# At5g07860, HXXXD-type acyl-transferase family protein in Arabidopsis thaliana

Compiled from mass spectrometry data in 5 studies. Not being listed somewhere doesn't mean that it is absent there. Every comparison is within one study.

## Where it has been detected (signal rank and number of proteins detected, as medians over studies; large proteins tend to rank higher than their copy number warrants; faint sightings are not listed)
- seedling	#2800 of 5100 (2 studies, 1800 to 3800)
- root	#4100 of 7300 (2 studies, 3800 to 4400)

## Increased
- Arabidopsis thaliana Col-0 plants; carbon starvation vs control with carbon: 1.7x (n=4)
- Arabidopsis thaliana plants; carbon starvation vs control with carbon, in atg5 knockout: 1.9x (n=4)
- Arabidopsis thaliana plants; carbon starvation vs control with carbon, in atg7 knockout: 1.9x (n=4)